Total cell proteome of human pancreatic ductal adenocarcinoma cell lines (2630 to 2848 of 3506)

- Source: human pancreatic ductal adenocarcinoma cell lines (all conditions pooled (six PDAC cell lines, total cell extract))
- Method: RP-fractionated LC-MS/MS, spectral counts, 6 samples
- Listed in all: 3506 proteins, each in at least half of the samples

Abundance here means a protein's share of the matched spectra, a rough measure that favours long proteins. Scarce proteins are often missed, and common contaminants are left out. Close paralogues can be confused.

2630. RALA – Ras-related protein Ral-A	26 ppm, detected in 5 of 6
2631. NPTN – Neuroplastin	26 ppm
2632. TMA16 – Translation machinery-associated protein 16	26 ppm, detected in 4 of 6
2633. AP3D1 – AP-3 complex subunit delta-1	26 ppm, detected in 5 of 6
2634. SPART – Spartin	26 ppm, detected in 3 of 6
2635. VTI1A – Vesicle transport through interaction with t-SNAREs homolog 1A	25 ppm
2636. CREBBP – CREB-binding protein	25 ppm, detected in 5 of 6
2637. ARHGAP17 – Rho GTPase-activating protein 17	25 ppm, detected in 5 of 6
2638. TEX264 – Testis-expressed protein 264	25 ppm, detected in 4 of 6
2639. NDUFS6 – NADH dehydrogenase [ubiquinone] iron-sulfur protein 6, mitochondrial	25 ppm, detected in 4 of 6
2640. CCNC – Cyclin-C	25 ppm, detected in 5 of 6
2641. NUSAP1 – Nucleolar and spindle-associated protein 1	25 ppm, detected in 5 of 6
2642. ARL2 – ADP-ribosylation factor-like protein 2	25 ppm
2643. VILL – Villin-like protein	25 ppm, detected in 3 of 6
2644. CCDC32 – Coiled-coil domain-containing protein 32	25 ppm, detected in 5 of 6
2645. BLOC1S4 – Biogenesis of lysosome-related organelles complex 1 subunit 4	25 ppm, detected in 5 of 6
2646. RAPH1 – Ras-associated and pleckstrin homology domains-containing protein 1	25 ppm
2647. CMTM6 – CKLF-like MARVEL transmembrane domain-containing protein 6	25 ppm, detected in 4 of 6
2648. RBM10 – RNA-binding protein 10	25 ppm, detected in 4 of 6
2649. UBTF – Nucleolar transcription factor 1	25 ppm, detected in 5 of 6
2650. ITPR3 – Inositol 1,4,5-trisphosphate-gated calcium channel ITPR3	25 ppm, detected in 3 of 6
2651. PSMF1 – Proteasome inhibitor PI31 subunit	25 ppm, detected in 4 of 6
2652. ZW10 – Centromere/kinetochore protein zw10 homolog	25 ppm, detected in 4 of 6
2653. DNAJB6 – DnaJ homolog subfamily B member 6	25 ppm, detected in 5 of 6
2654. STOM – Stomatin	25 ppm
2655. ARHGAP12 – Rho GTPase-activating protein 12	25 ppm, detected in 3 of 6
2656. PAK4 – Serine/threonine-protein kinase PAK 4	25 ppm, detected in 4 of 6
2657. DST – Dystonin	25 ppm, detected in 5 of 6
2658. AIDA – Axin interactor, dorsalization-associated protein	25 ppm
2659. POP1 – Ribonucleases P/MRP protein subunit POP1	25 ppm, detected in 3 of 6
2660. GGA1 – ADP-ribosylation factor-binding protein GGA1	25 ppm
2661. MIPEP – Mitochondrial intermediate peptidase	25 ppm, detected in 4 of 6
2662. MRTFB – Myocardin-related transcription factor B	25 ppm, detected in 4 of 6
2663. UQCC2 – Ubiquinol-cytochrome c reductase complex assembly factor 2	25 ppm, detected in 5 of 6
2664. SOAT1 – Sterol O-acyltransferase 1	25 ppm
2665. GLA – Alpha-galactosidase A	24 ppm, detected in 5 of 6
2666. PRR15 – Proline-rich protein 15	24 ppm, detected in 4 of 6
2667. SCAMP2 – Secretory carrier-associated membrane protein 2	24 ppm, detected in 4 of 6
2668. CAMK2D – Calcium/calmodulin-dependent protein kinase type II subunit delta	24 ppm, detected in 3 of 6
2669. TOM1L2 – TOM1-like protein 2	24 ppm, detected in 5 of 6
2670. MED21 – Mediator of RNA polymerase II transcription subunit 21	24 ppm, detected in 4 of 6
2671. LYRM7 – Complex III assembly factor LYRM7	24 ppm, detected in 4 of 6
2672. ZFAND6 – AN1-type zinc finger protein 6	24 ppm
2673. BICD2 – Protein bicaudal D homolog 2	24 ppm, detected in 5 of 6
2674. DBR1 – Lariat debranching enzyme	24 ppm, detected in 5 of 6
2675. GTF2E1 – General transcription factor IIE subunit 1	24 ppm, detected in 4 of 6
2676. RPA1 – Replication protein A 70 kDa DNA-binding subunit	24 ppm, detected in 4 of 6
2677. ATG5 – Autophagy protein 5	24 ppm, detected in 4 of 6
2678. SPECC1L – Cytospin-A	24 ppm, detected in 4 of 6
2679. NAA15 – N-alpha-acetyltransferase 15, NatA auxiliary subunit	24 ppm, detected in 4 of 6
2680. MRPS18A – Large ribosomal subunit protein mL66	24 ppm, detected in 5 of 6
2681. TMEM192 – Transmembrane protein 192	24 ppm
2682. TPBG – Trophoblast glycoprotein	24 ppm, detected in 3 of 6
2683. SCAF8 – SR-related and CTD-associated factor 8	24 ppm, detected in 5 of 6
2684. PI4K2A – Phosphatidylinositol 4-kinase type 2-alpha	24 ppm, detected in 5 of 6
2685. DNTTIP2 – Deoxynucleotidyltransferase terminal-interacting protein 2	24 ppm, detected in 4 of 6
2686. STS – Steryl-sulfatase	24 ppm, detected in 3 of 6
2687. RPP30 – Ribonuclease P protein subunit p30	24 ppm, detected in 5 of 6
2688. SYNE2 – Nesprin-2	24 ppm, detected in 5 of 6
2689. UQCRQ – Cytochrome b-c1 complex subunit 8	24 ppm
2690. PEDS1 – Plasmanylethanolamine desaturase 1	24 ppm, detected in 4 of 6
2691. CDC42BPB – Serine/threonine-protein kinase MRCK beta	24 ppm, detected in 4 of 6
2692. AGTRAP – Type-1 angiotensin II receptor-associated protein	24 ppm
2693. ZFAND5 – AN1-type zinc finger protein 5	24 ppm, detected in 5 of 6
2694. FAM120A – Constitutive coactivator of PPAR-gamma-like protein 1	24 ppm, detected in 4 of 6
2695. CCDC9 – Coiled-coil domain-containing protein 9	24 ppm, detected in 5 of 6
2696. CHCHD2P9 – Putative coiled-coil-helix-coiled-coil-helix domain-containing protein CHCHD2P9, mitochondrial	24 ppm, detected in 5 of 6
2697. CUL5 – Cullin-5	24 ppm, detected in 3 of 6
2698. ACOT9 – Acyl-coenzyme A thioesterase 9, mitochondrial	24 ppm, detected in 3 of 6
2699. SCAF4 – SR-related and CTD-associated factor 4	24 ppm, detected in 3 of 6
2700. ARPIN – Arpin	24 ppm, detected in 5 of 6
2701. ARHGAP27 – Rho GTPase-activating protein 27	24 ppm, detected in 4 of 6
2702. RRP15 – RRP15-like protein	24 ppm, detected in 4 of 6
2703. IGFBP6 – Insulin-like growth factor-binding protein 6	24 ppm, detected in 4 of 6
2704. USP11 – Ubiquitin carboxyl-terminal hydrolase 11	24 ppm, detected in 4 of 6
2705. SPC24 – Kinetochore protein Spc24	24 ppm, detected in 4 of 6
2706. OARD1 – ADP-ribose glycohydrolase OARD1	24 ppm, detected in 3 of 6
2707. ALDH16A1 – Aldehyde dehydrogenase family 16 member A1	24 ppm, detected in 3 of 6
2708. PKIB – cAMP-dependent protein kinase inhibitor beta	24 ppm, detected in 3 of 6
2709. GPATCH8 – G patch domain-containing protein 8	24 ppm, detected in 3 of 6
2710. BACH1 – Transcription regulator protein BACH1	24 ppm, detected in 3 of 6
2711. MIEF1 – Mitochondrial ribosome and complex I assembly factor AltMIEF1	24 ppm, detected in 5 of 6
2712. TPRN – Taperin	24 ppm, detected in 4 of 6
2713. WDHD1 – WD repeat and HMG-box DNA-binding protein 1	24 ppm
2714. PIH1D1 – PIH1 domain-containing protein 1	24 ppm, detected in 5 of 6
2715. PYCR2 – Pyrroline-5-carboxylate reductase 2	24 ppm, detected in 4 of 6
2716. CHCHD4 – Mitochondrial intermembrane space import and assembly protein 40	24 ppm, detected in 4 of 6
2717. NUP43 – Nucleoporin Nup43	24 ppm, detected in 4 of 6
2718. WNK1 – Serine/threonine-protein kinase WNK1	24 ppm, detected in 4 of 6
2719. SEC14L2 – SEC14-like protein 2	24 ppm, detected in 3 of 6
2720. ATP6V1F – V-type proton ATPase subunit F	24 ppm, detected in 5 of 6
2721. TP53 – Cellular tumor antigen p53	24 ppm, detected in 3 of 6
2722. TAF15 – TATA-binding protein-associated factor 2N	24 ppm, detected in 4 of 6
2723. MRPL18 – Large ribosomal subunit protein uL18m	24 ppm, detected in 5 of 6
2724. CNOT3 – CCR4-NOT transcription complex subunit 3	24 ppm, detected in 4 of 6
2725. VNN1 – Pantetheinase	24 ppm, detected in 3 of 6
2726. CKB – Creatine kinase B-type	23 ppm, detected in 3 of 6
2727. CSDE1 – Cold shock domain-containing protein E1	23 ppm, detected in 3 of 6
2728. SEC24D – Protein transport protein Sec24D	23 ppm, detected in 3 of 6
2729. PABPC1L – Polyadenylate-binding protein 1-like	23 ppm, detected in 3 of 6
2730. RNF213 – E3 ubiquitin-protein ligase RNF213	23 ppm, detected in 3 of 6
2731. SIL1 – Nucleotide exchange factor SIL1	23 ppm, detected in 4 of 6
2732. MRTO4 – mRNA turnover protein 4 homolog	23 ppm, detected in 4 of 6
2733. TMEM51 – Transmembrane protein 51	23 ppm, detected in 4 of 6
2734. PLEKHA6 – Pleckstrin homology domain-containing family A member 6	23 ppm, detected in 3 of 6
2735. PM20D2 – Xaa-Arg dipeptidase	23 ppm, detected in 4 of 6
2736. NOP14 – Nucleolar protein 14	23 ppm, detected in 4 of 6
2737. BCL7C – B-cell CLL/lymphoma 7 protein family member C	23 ppm, detected in 5 of 6
2738. LAMA3 – Laminin subunit alpha-3	23 ppm, detected in 3 of 6
2739. E5RI56 – S-phase kinase-associated protein 1	23 ppm, detected in 3 of 6
2740. UBE2R2 – Ubiquitin-conjugating enzyme E2 R2	23 ppm, detected in 4 of 6
2741. EIF2A – Eukaryotic translation initiation factor 2A	23 ppm, detected in 4 of 6
2742. MIDEAS – Mitotic deacetylase-associated SANT domain protein	23 ppm, detected in 4 of 6
2743. CFAP298 – Cilia- and flagella-associated protein 298	22 ppm
2744. NIPBL – Nipped-B-like protein	22 ppm, detected in 5 of 6
2745. GAK – Cyclin-G-associated kinase	22 ppm, detected in 4 of 6
2746. SOX4 – Transcription factor SOX-4	22 ppm, detected in 5 of 6
2747. OS9 – Protein OS-9	22 ppm, detected in 5 of 6
2748. LSM14B – Protein LSM14 homolog B	22 ppm
2749. MRPS25 – Small ribosomal subunit protein mS25	22 ppm, detected in 5 of 6
2750. GOSR2 – Golgi SNAP receptor complex member 2	22 ppm, detected in 5 of 6
2751. ANXA9 – Annexin A9	22 ppm, detected in 3 of 6
2752. LRATD2 – Protein LRATD2	22 ppm, detected in 3 of 6
2753. AGPS – Alkyldihydroxyacetonephosphate synthase, peroxisomal	22 ppm, detected in 4 of 6
2754. NT5DC3 – 5'-nucleotidase domain-containing protein 3	22 ppm, detected in 5 of 6
2755. COMMD8 – COMM domain-containing protein 8	22 ppm, detected in 4 of 6
2756. SDHAF2 – Succinate dehydrogenase assembly factor 2, mitochondrial	22 ppm, detected in 5 of 6
2757. CDS2 – Phosphatidate cytidylyltransferase 2	22 ppm, detected in 5 of 6
2758. CHRAC1 – Chromatin accessibility complex protein 1	22 ppm, detected in 5 of 6
2759. GINS3 – DNA replication complex GINS protein PSF3	22 ppm, detected in 4 of 6
2760. PDS5B – Sister chromatid cohesion protein PDS5 homolog B	22 ppm, detected in 4 of 6
2761. RCOR3 – REST corepressor 3	22 ppm, detected in 4 of 6
2762. MALSU1 – Mitochondrial assembly of ribosomal large subunit protein 1	22 ppm, detected in 5 of 6
2763. EIF1AY – Eukaryotic translation initiation factor 1A, Y-chromosomal	22 ppm, detected in 5 of 6
2764. CLPTM1L – Lipid scramblase CLPTM1L	22 ppm, detected in 4 of 6
2765. VAMP5 – Vesicle-associated membrane protein 5	22 ppm, detected in 5 of 6
2766. TCIRG1 – V-type proton ATPase 116 kDa subunit a 3	22 ppm, detected in 3 of 6
2767. YIF1A – Protein YIF1A	22 ppm, detected in 4 of 6
2768. STRN4 – Striatin-4	22 ppm, detected in 4 of 6
2769. DNASE1L1 – Deoxyribonuclease-1-like 1	22 ppm, detected in 4 of 6
2770. USP7 – Ubiquitin carboxyl-terminal hydrolase 7	22 ppm, detected in 4 of 6
2771. ATP5IF1 – ATPase inhibitor, mitochondrial	22 ppm, detected in 3 of 6
2772. VIRMA – Protein virilizer homolog	22 ppm, detected in 4 of 6
2773. FCGBP – IgGFc-binding protein	22 ppm, detected in 4 of 6
2774. SH3PXD2B – SH3 and PX domain-containing protein 2B	22 ppm, detected in 4 of 6
2775. CELF1 – CUGBP Elav-like family member 1	22 ppm, detected in 5 of 6
2776. LCMT1 – Leucine carboxyl methyltransferase 1	22 ppm, detected in 5 of 6
2777. COG8 – Conserved oligomeric Golgi complex subunit 8	22 ppm, detected in 5 of 6
2778. INPPL1 – Phosphatidylinositol 3,4,5-trisphosphate 5-phosphatase 2	22 ppm, detected in 5 of 6
2779. NUP214 – Nuclear pore complex protein Nup214	22 ppm, detected in 4 of 6
2780. TRPT1 – tRNA 2'-phosphotransferase 1	22 ppm, detected in 5 of 6
2781. SERPINE2 – Glia-derived nexin	21 ppm, detected in 3 of 6
2782. CLUH – Clustered mitochondria protein homolog	21 ppm, detected in 5 of 6
2783. TPP2 – Tripeptidyl-peptidase 2	21 ppm, detected in 4 of 6
2784. EXOSC5 – Exosome complex component RRP46	21 ppm
2785. DCP1B – mRNA-decapping enzyme 1B	21 ppm, detected in 4 of 6
2786. RPL35A – Large ribosomal subunit protein eL33	21 ppm
2787. MAPRE3 – Microtubule-associated protein RP/EB family member 3	21 ppm, detected in 4 of 6
2788. PLOD2 – Procollagen-lysine,2-oxoglutarate 5-dioxygenase 2	21 ppm, detected in 3 of 6
2789. RAP2B – Ras-related protein Rap-2b	21 ppm, detected in 4 of 6
2790. RBM26 – RNA-binding protein 26	21 ppm, detected in 5 of 6
2791. CEP43 – Centrosomal protein 43	21 ppm, detected in 4 of 6
2792. DTD1 – D-aminoacyl-tRNA deacylase 1	21 ppm, detected in 4 of 6
2793. STAM2 – Signal transducing adapter molecule 2	21 ppm, detected in 4 of 6
2794. CPT1A – Carnitine O-palmitoyltransferase 1, liver isoform	21 ppm, detected in 3 of 6
2795. PRCP – Lysosomal Pro-X carboxypeptidase	21 ppm, detected in 3 of 6
2796. NDUFA12 – NADH dehydrogenase [ubiquinone] 1 alpha subcomplex subunit 12	21 ppm, detected in 3 of 6
2797. HSD17B7 – 3-keto-steroid reductase/17-beta-hydroxysteroid dehydrogenase 7	21 ppm, detected in 4 of 6
2798. CEBPZ – CCAAT/enhancer-binding protein zeta	21 ppm, detected in 4 of 6
2799. BSDC1 – BSD domain-containing protein 1	21 ppm, detected in 3 of 6
2800. STAMBP – STAM-binding protein	21 ppm, detected in 3 of 6
2801. PPP1R1B – Protein phosphatase 1 regulatory subunit 1B	21 ppm, detected in 3 of 6
2802. ERRFI1 – ERBB receptor feedback inhibitor 1	21 ppm, detected in 3 of 6
2803. POFUT2 – GDP-fucose protein O-fucosyltransferase 2	21 ppm, detected in 4 of 6
2804. DPY19L1 – Isoform of Q2PZI1, Probable C-mannosyltransferase DPY19L1	21 ppm, detected in 3 of 6
2805. RNF20 – E3 ubiquitin-protein ligase BRE1A	21 ppm, detected in 3 of 6
2806. RECQL – ATP-dependent DNA helicase Q1	21 ppm, detected in 3 of 6
2807. WASH3P – Putative WAS protein family homolog 3	21 ppm, detected in 4 of 6
2808. MSC – Musculin	21 ppm, detected in 4 of 6
2809. NUDT3 – Diphosphoinositol polyphosphate phosphohydrolase 1	21 ppm, detected in 5 of 6
2810. CHMP1A – Charged multivesicular body protein 1a	21 ppm, detected in 4 of 6
2811. ARMCX3 – Armadillo repeat-containing X-linked protein 3	21 ppm, detected in 4 of 6
2812. NUDCD1 – NudC domain-containing protein 1	21 ppm, detected in 4 of 6
2813. ATE1 – Arginyl-tRNA--protein transferase 1	21 ppm, detected in 4 of 6
2814. LAGE3 – EKC/KEOPS complex subunit LAGE3	21 ppm, detected in 4 of 6
2815. RPP25L – Ribonuclease P protein subunit p25-like protein	21 ppm, detected in 5 of 6
2816. THOC2 – THO complex subunit 2	21 ppm, detected in 4 of 6
2817. CCNY – Cyclin-Y	21 ppm, detected in 3 of 6
2818. PRRC2B – Protein PRRC2B	21 ppm, detected in 3 of 6
2819. PPAN – Suppressor of SWI4 1 homolog	21 ppm, detected in 3 of 6
2820. SSH3 – Protein phosphatase Slingshot homolog 3	21 ppm, detected in 4 of 6
2821. CHCHD5 – Coiled-coil-helix-coiled-coil-helix domain-containing protein 5	21 ppm, detected in 3 of 6
2822. ANKRD22 – Ankyrin repeat domain-containing protein 22	21 ppm, detected in 3 of 6
2823. GBP4 – Guanylate-binding protein 4	21 ppm, detected in 4 of 6
2824. ORMDL2 – ORM1-like protein 2	21 ppm, detected in 4 of 6
2825. TPMT – Thiopurine S-methyltransferase	21 ppm, detected in 4 of 6
2826. RAD21 – Double-strand-break repair protein rad21 homolog	21 ppm, detected in 5 of 6
2827. C15orf40 – UPF0235 protein C15orf40	21 ppm, detected in 5 of 6
2828. RHOG – Rho-related GTP-binding protein RhoG	21 ppm, detected in 4 of 6
2829. IRF9 – Interferon regulatory factor 9	21 ppm, detected in 3 of 6
2830. PHF3 – PHD finger protein 3	20 ppm, detected in 5 of 6
2831. C19orf25 – UPF0449 protein C19orf25	20 ppm, detected in 4 of 6
2832. CLINT1 – Clathrin interactor 1	20 ppm, detected in 3 of 6
2833. PDE12 – 2',5'-phosphodiesterase 12	20 ppm, detected in 4 of 6
2834. SLC35A4 – SLC35A4 upstream open reading frame protein	20 ppm, detected in 4 of 6
2835. THTPA – Thiamine-triphosphatase	20 ppm, detected in 4 of 6
2836. PRPF40A – Pre-mRNA-processing factor 40 homolog A	20 ppm, detected in 4 of 6
2837. GMPPB – Mannose-1-phosphate guanylyltransferase catalytic subunit beta	20 ppm, detected in 4 of 6
2838. KRR1 – KRR1 small subunit processome component homolog	20 ppm, detected in 3 of 6
2839. ANP32CP – Putative uncharacterized protein ANP32CP	20 ppm, detected in 5 of 6
2840. FYTTD1 – UAP56-interacting factor	20 ppm, detected in 5 of 6
2841. PACSIN3 – Protein kinase C and casein kinase substrate in neurons protein 3	20 ppm, detected in 4 of 6
2842. MBNL2 – Muscleblind-like protein 2	20 ppm, detected in 3 of 6
2843. NUB1 – NEDD8 ultimate buster 1	20 ppm, detected in 5 of 6
2844. C6orf120 – UPF0669 protein C6orf120	20 ppm
2845. TSPAN15 – Tetraspanin-15	20 ppm, detected in 5 of 6
2846. MDP1 – Magnesium-dependent phosphatase 1	20 ppm, detected in 5 of 6
2847. IRS1 – Insulin receptor substrate 1	20 ppm, detected in 3 of 6
2848. SZRD1 – SUZ RNA-binding domain-containing	20 ppm, detected in 3 of 6